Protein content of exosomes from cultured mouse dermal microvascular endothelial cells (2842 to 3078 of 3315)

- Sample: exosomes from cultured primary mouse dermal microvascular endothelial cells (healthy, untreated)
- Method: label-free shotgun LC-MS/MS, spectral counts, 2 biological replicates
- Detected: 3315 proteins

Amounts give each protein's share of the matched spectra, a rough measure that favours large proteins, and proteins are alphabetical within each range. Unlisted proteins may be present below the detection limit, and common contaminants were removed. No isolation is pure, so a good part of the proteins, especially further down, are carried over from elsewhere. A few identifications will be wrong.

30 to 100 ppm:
gene	protein	annotated_in
Abca3	Phospholipid-transporting ATPase ABCA3	endosome and multivesicular body membrane
Abhd16a	Phosphatidylserine lipase ABHD16A	membrane
Acot10/Acot9	Acyl-coenzyme A thioesterase 10, mitochondrial	mitochondrion
Actr1b	Beta-centractin	cytoplasm and cytoskeleton
Adam24	Disintegrin and metalloproteinase domain-containing protein 24	membrane
Adar	Double-stranded RNA-specific adenosine deaminase	cytoplasm and nucleus
Adgrb1	Adhesion G protein-coupled receptor B1	cell membrane and cell projection
Adh1	Alcohol dehydrogenase 1	cytoplasm
Afap1l1	Actin filament-associated protein 1-like 1	cytoplasm and cell projection
Afg2a	ATPase family gene 2 protein homolog A	cytoplasm and mitochondrion
Ahcyl2	Putative adenosylhomocysteinase 3	cytoplasm and microsome
Aimp1	Aminoacyl tRNA synthase complex-interacting multifunctional protein 1	nucleus and cytoplasm
Akap8	A-kinase anchor protein 8	nucleus and nucleolus
Alpk2	Alpha-protein kinase 2	basolateral cell membrane
Aqp1	Aquaporin-1	cell membrane
Arglu1	Arginine and glutamate-rich protein 1	nucleus and chromosome
Arhgap29	Rho GTPase-activating protein 29	
Arhgef40	Rho guanine nucleotide exchange factor 40	cytoplasm
Armc8	Armadillo repeat-containing protein 8	nucleus and cytoplasm
Armc9	LisH domain-containing protein ARMC9	cytoplasm and cytoskeleton
Arpin	Arpin	cell projection and lamellipodium
Ascl2	Achaete-scute homolog 2	nucleus
Aspn	Asporin	secreted and extracellular space
Atp6v1h	V-type proton ATPase subunit H	cytoplasmic vesicle and clathrin-coated vesicle membrane
Aven	Cell death regulator Aven	endomembrane system
B3gntl1	Queuosine-tRNA galactosyltransferase	cytoplasm
B4galt1	Beta-1,4-galactosyltransferase 1	Golgi and cell membrane
Bckdk	Branched-chain alpha-ketoacid dehydrogenase kinase	mitochondrion
Brpf1	Peregrin	nucleus and chromosome
Bsn	Protein bassoon	cytoplasm and presynaptic active zone
Bzw2	eIF5-mimic protein 1	cytoplasm
Cabp1	Calcium-binding protein 1	
Cadps2	Calcium-dependent secretion activator 2	cytoplasmic vesicle membrane and synapse
Catsperg2/Catsperg1	Cation channel sperm-associated auxiliary subunit gamma 2	cell projection and cilium
Cbl	E3 ubiquitin-protein ligase CBL	cytoplasm and cell membrane
Cbll1	E3 ubiquitin-protein ligase Hakai	nucleus and nucleoplasm
Ccdc39	Coiled-coil domain-containing protein 39	cytoplasm and cytoskeleton
Ccdc77	Coiled-coil domain-containing protein 77	
Ccdc83	Coiled-coil domain-containing protein 83	
Cdk18	Cyclin-dependent kinase 18	
Cenpc	Centromere protein C	nucleus and chromosome
Cep83	Centrosomal protein of 83 kDa	cytoplasm and cytoskeleton
Cfl2	Cofilin-2	nucleus and cytoplasm
Cftr	Cystic fibrosis transmembrane conductance regulator	apical cell membrane and early endosome membrane
Chd5/Chd4	Chromodomain-helicase-DNA-binding protein 5	nucleus and chromosome
Chordc1	Cysteine and histidine-rich domain-containing protein 1	
Chp1	Calcineurin B homologous protein 1	nucleus and cytoplasm
Col24a1	Collagen alpha-1(XXIV) chain	secreted and extracellular space
Col25a1	Collagen alpha-1(XXV) chain	membrane
Col28a1	Collagen alpha-1(XXVIII) chain	secreted and extracellular space
Cops5	COP9 signalosome complex subunit 5	cytoplasm and cytosol
Ctnnal1	Alpha-catulin	cytoplasm and cytoskeleton
Dffb	DNA fragmentation factor subunit beta	cytoplasm and nucleus
Dgkh	Diacylglycerol kinase eta	cytoplasm and cell membrane
Dhfr	Dihydrofolate reductase	mitochondrion and cytoplasm
Dnajc2	DnaJ homolog subfamily C member 2	nucleus and cytoplasm
Dnm3	Dynamin-3	cytoplasm and cytoskeleton
Doc2g	Double C2-like domain-containing protein gamma	
Dok3	Docking protein 3	cytoplasm and cell membrane
Drd2	D(2) dopamine receptor	cell membrane and Golgi
Ect2	Protein ECT2	nucleus and cytoplasm
Eef1b	Elongation factor 1-beta	
Efemp1	EGF-containing fibulin-like extracellular matrix protein 1	secreted and extracellular space
Elp4	Elongator complex protein 4	cytoplasm and nucleus
Eml5	Echinoderm microtubule-associated protein-like 5	cytoplasm and cytoskeleton
Eno3	Beta-enolase	cytoplasm
Epb41l1	Band 4.1-like protein 1	cytoplasm and cytoskeleton
Epha8	Ephrin type-A receptor 8	cell membrane and cell projection
Ephb3	Ephrin type-B receptor 3	cell membrane and cell projection
Ezh1	Histone-lysine N-methyltransferase EZH1	nucleus
F13b	Coagulation factor XIII B chain	secreted
Fam217a	Protein FAM217A	
Fancd2os	FANCD2 opposite strand protein	
Fcho2	F-BAR domain only protein 2	membrane and clathrin-coated pit
Fh	Fumarate hydratase, mitochondrial	mitochondrion and cytoplasm
Fut4	Alpha-(1,3)-fucosyltransferase 4	Golgi
Gaa	Lysosomal alpha-glucosidase	lysosome
Gas2	Growth arrest-specific protein 2	cytoplasm and cytoskeleton
Gas2l3	GAS2-like protein 3	cytoplasm and cytoskeleton
Gda	Guanine deaminase	
Gle1	mRNA export factor GLE1	nucleus and cytoplasm
Glipr1l2	GLIPR1-like protein 2	membrane
Gls	Glutaminase kidney isoform, mitochondrial	mitochondrion and cytoplasm
Gng3	Guanine nucleotide-binding protein G(I)/G(S)/G(O) subunit gamma-3	cell membrane
Golga5	Golgin subfamily A member 5	Golgi
Golph3	Golgi phosphoprotein 3	Golgi and mitochondrion
Gpatch4	G patch domain-containing protein 4	
Grb14	Growth factor receptor-bound protein 14	cytoplasm and endosome membrane
Grk2	Beta-adrenergic receptor kinase 1	cytoplasm and cell membrane
Gtf2a1	Transcription initiation factor IIA subunit 1	nucleus
Gtf3c4	General transcription factor 3C polypeptide 4	nucleus
Gucy1b1	Guanylate cyclase soluble subunit beta-1	cytoplasm
Hgf	Hepatocyte growth factor	
Hic1	Hypermethylated in cancer 1 protein	nucleus
Hm13	Signal peptide peptidase	endoplasmic reticulum and membrane
Hmox2	Heme oxygenase 2	microsome membrane and endoplasmic reticulum
Hnrnpa0	Heterogeneous nuclear ribonucleoprotein A0	nucleus
Hoxc11	Homeobox protein Hox-C11	nucleus
Hp1bp3	Heterochromatin protein 1-binding protein 3	nucleus and chromosome
Igf2	Insulin-like growth factor 2	secreted
Ihh	Indian hedgehog protein	cell membrane and endoplasmic reticulum
Il4	Interleukin-4	secreted
Insrr	Insulin receptor-related protein	membrane
Itsn2	Intersectin-2	cytoplasm
Jag2	Protein jagged-2	membrane
Jhy	Jhy protein	
Jmjd6	Bifunctional arginine demethylase and lysyl-hydroxylase JMJD6	nucleus and nucleoplasm
Kalrn	Kalirin	cytoplasm and cytoskeleton
Kcnma1	Calcium-activated potassium channel subunit alpha-1	cell membrane
Kiaa1210	Acrosomal protein KIAA1210	cytoplasmic vesicle and secretory vesicle
Kif12	Kinesin-like protein KIF12	cytoplasm and cytoskeleton
Kif13a	Kinesin-like protein KIF13A	Golgi and cytoplasm
Kiz	Centrosomal protein kizuna	cytoplasm and cytoskeleton
Kndc1	Kinase non-catalytic C-lobe domain-containing protein 1	cell projection and dendrite
Kpna2	Importin subunit alpha-1	cytoplasm and nucleus
Lage3	EKC/KEOPS complex subunit Lage3	cytoplasm and nucleus
Lap3	Cytosol aminopeptidase	cytoplasm
Lig1	DNA ligase 1	nucleus
Lrrk1	Leucine-rich repeat serine/threonine-protein kinase 1	cytoplasm and cell membrane
Ltk	Leukocyte tyrosine kinase receptor	cell membrane and endoplasmic reticulum
Lzts1	Leucine zipper putative tumor suppressor 1	cytoplasm and cell membrane
Malrd1	MAM and LDL-receptor class A domain-containing protein 1	cytoplasmic vesicle membrane
Map4k1	Mitogen-activated protein kinase kinase kinase kinase 1	
Map7d1	MAP7 domain-containing protein 1	cytoplasm and cytoskeleton
Mark2	Serine/threonine-protein kinase MARK2	cell membrane and lateral cell membrane
Mast3	Microtubule-associated serine/threonine-protein kinase 3	cytoplasm
Mbd2	Methyl-CpG-binding domain protein 2	nucleus and chromosome
Mcur1	Mitochondrial calcium uniporter regulator 1	mitochondrion
Mfsd1	Lysosomal dipeptide transporter MFSD1	lysosome
Misp	Mitotic interactor and substrate of PLK1	cell junction and focal adhesion
Mrpl19	Large ribosomal subunit protein bL19m	mitochondrion
Mrpl39	Large ribosomal subunit protein mL39	mitochondrion
Myh11	Myosin-11	melanosome and cytoplasm
Myh3	Myosin-3	cytoplasm and myofibril
Nasp	Nuclear autoantigenic sperm protein	cytoplasm and nucleus
Ncam2	Neural cell adhesion molecule 2	cell membrane
Ncbp1	Nuclear cap-binding protein subunit 1	nucleus and cytoplasm
Ncoa1	Nuclear receptor coactivator 1	nucleus
Ndfip2	NEDD4 family-interacting protein 2	endosome membrane and Golgi
Nek6/Nek7	Serine/threonine-protein kinase Nek6	cytoplasm and nucleus
Nell1	Protein kinase C-binding protein NELL1	cytoplasm and nucleus
Nol4	Nucleolar protein 4	nucleus and nucleolus
Nup50	Nuclear pore complex protein Nup50	nucleus and nuclear pore complex
Nutf2	Nuclear transport factor 2	cytoplasm and cytosol
Oma1	Metalloendopeptidase OMA1, mitochondrial	mitochondrion
Omd	Osteomodulin	secreted and extracellular space
Otulin	Ubiquitin thioesterase otulin	cytoplasm
Padi2	Protein-arginine deiminase type-2	cytoplasm
Papln	Papilin	secreted
Pbrm1	Protein polybromo-1	nucleus
Pcm1	Pericentriolar material 1 protein	cytoplasm and cytoskeleton
Pde11a	Dual 3',5'-cyclic-AMP and -GMP phosphodiesterase 11A	cytoplasm and cytosol
Pgm5	Phosphoglucomutase-like protein 5	cell junction and adherens junction
Phf10	PHD finger protein 10	nucleus
Phldb1	Pleckstrin homology-like domain family B member 1	
Pja1	E3 ubiquitin-protein ligase Praja-1	
Pkhd1	Fibrocystin	cell membrane and cytoplasm
Plek	Pleckstrin	
Pogz	Pogo transposable element with ZNF domain	nucleus and chromosome
Polk	DNA polymerase kappa	nucleus
Ppm1b	Protein phosphatase 1B	cytoplasm and cytosol
Ppm1d	Protein phosphatase 1D	nucleus and cytoplasm
Ppp1r12a	Protein phosphatase 1 regulatory subunit 12A	cytoplasm and cytoskeleton
Prim1	DNA primase small subunit	
Prkaa2	5'-AMP-activated protein kinase catalytic subunit alpha-2	cytoplasm and nucleus
Prl7c1	Prolactin-7C1	secreted
Psmg1	Proteasome assembly chaperone 1	cytoplasm and endoplasmic reticulum
Ptbp3	Polypyrimidine tract-binding protein 3	
Ptprd	Receptor-type tyrosine-protein phosphatase delta	membrane
Ptprn2	Receptor-type tyrosine-protein phosphatase N2	cytoplasmic vesicle and secretory vesicle membrane
Rab27b/Rab27a	Ras-related protein Rab-27B	membrane and late endosome
Rabgef1	Rab5 GDP/GTP exchange factor	cytoplasm and early endosome
Ralgds	Ral guanine nucleotide dissociation stimulator	cytoplasm and nucleus
Rb1cc1	RB1-inducible coiled-coil protein 1	nucleus and cytoplasm
Rbm33	RNA-binding protein 33	nucleus and cytoplasm
Recql	ATP-dependent DNA helicase Q1	nucleus
Reps1	RalBP1-associated Eps domain-containing protein 1	membrane and clathrin-coated pit
Rfx8	DNA-binding protein RFX8	nucleus
Rnf216	E3 ubiquitin-protein ligase RNF216	cytoplasm and cytoplasmic vesicle
Rnf25	E3 ubiquitin-protein ligase RNF25	cytoplasm
Rplp2	Large ribosomal subunit protein P2	
Rps21	Small ribosomal subunit protein eS21	cytoplasm and cytosol
Rps28	Small ribosomal subunit protein eS28	cytoplasm and cytosol
Rrbp1	Ribosome-binding protein 1	endoplasmic reticulum
Rreb1	Ras-responsive element-binding protein 1	nucleus
Sec11a	Signal peptidase complex catalytic subunit SEC11A	endoplasmic reticulum
Sec16b	Protein transport protein Sec16B	endoplasmic reticulum and Golgi
Sec31b	Protein transport protein Sec31B	cytoplasm and cytoplasmic vesicle
Setbp1	SET-binding protein	nucleus
Shank1	SH3 and multiple ankyrin repeat domains protein 1	cytoplasm and synapse
Slc30a7	Zinc transporter 7	Golgi and cytoplasmic vesicle
Smyd5	Protein-lysine N-trimethyltransferase SMYD5	cytoplasm
Sobp	Sine oculis-binding protein homolog	
Sorcs1	VPS10 domain-containing receptor SorCS1	membrane
Spaca5	Sperm acrosome-associated protein 5	secreted
Spg7	Mitochondrial inner membrane m-AAA protease component paraplegin	mitochondrion
Spn	Leukosialin	membrane and cell projection
Sprtn	DNA-dependent metalloprotease SPRTN	nucleus and chromosome
Sptb	Spectrin beta chain, erythrocytic	cytoplasm and cytoskeleton
Strap	Serine-threonine kinase receptor-associated protein	cytoplasm and nucleus
Sult1a1	Sulfotransferase 1A1	cytoplasm
Tamalin	General receptor for phosphoinositides 1-associated scaffold protein	cytoplasm and perinuclear region
Tbc1d20	TBC1 domain family member 20	membrane
Tbc1d32	Protein broad-minded	cytoplasm and cell projection
Tbc1d9b	TBC1 domain family member 9B	membrane
Tcf20	Transcription factor 20	nucleus
Tecpr1	Tectonin beta-propeller repeat-containing protein 1	cytoplasmic vesicle and autophagosome membrane
Tert	Telomerase reverse transcriptase	nucleus and nucleolus
Tex11	Testis-expressed protein 11	chromosome
Tfip11	Tuftelin-interacting protein 11	cytoplasm and nucleus
Themis2	Protein THEMIS2	nucleus and cytoplasm
Tle3/Tle1/Tle4	Transducin-like enhancer protein 3	nucleus
Tmcc3	Transmembrane and coiled-coil domain protein 3	endoplasmic reticulum
Tnfaip1	BTB/POZ domain-containing adapter for CUL3-mediated RhoA degradation protein 2	cytoplasm and nucleus
Tnfrsf13b	Tumor necrosis factor receptor superfamily member 13B	membrane
Tnr	Tenascin-R	secreted and extracellular space
Tnrc6a	Trinucleotide repeat-containing gene 6A protein	cytoplasm and p-body
Tnrc6c	Trinucleotide repeat-containing gene 6C protein	
Trim42	Tripartite motif-containing protein 42	
Trmt5	tRNA (guanine(37)-N(1))-methyltransferase	mitochondrion and nucleus
Ttc21b	Tetratricopeptide repeat protein 21B	cytoplasm and cytoskeleton
Ube4b	Ubiquitin conjugation factor E4 B	cytoplasm and nucleus
Ubxn11	UBX domain-containing protein 11	cytoplasm and cytoskeleton
Ugt1a2/Ugt1a9/Ugt1a1/…	UDP-glucuronosyltransferase 1-2	microsome and endoplasmic reticulum
Unc13b	Protein unc-13 homolog B	cytoplasm and membrane
Usp4	Ubiquitin carboxyl-terminal hydrolase 4	cytoplasm and nucleus
Vegfd	Vascular endothelial growth factor D	secreted
Vps18	Vacuolar protein sorting-associated protein 18 homolog	late endosome membrane and lysosome
Vps26c	Vacuolar protein sorting-associated protein 26C	endosome
Vwa3a	von Willebrand factor A domain-containing protein 3A	
Wtap	Pre-mRNA-splicing regulator WTAP	nucleus and nucleoplasm
Xdh	Xanthine dehydrogenase/oxidase	cytoplasm and peroxisome
Xpot	Exportin-T	nucleus and cytoplasm
Yipf3	Protein YIPF3	cell membrane and Golgi
Ythdf1/Ythdf3	YTH domain-containing family protein 1	cytoplasm and p-body
Zfp37	Zinc finger protein 37	nucleus
Znf354a	Zinc finger protein 354A	nucleus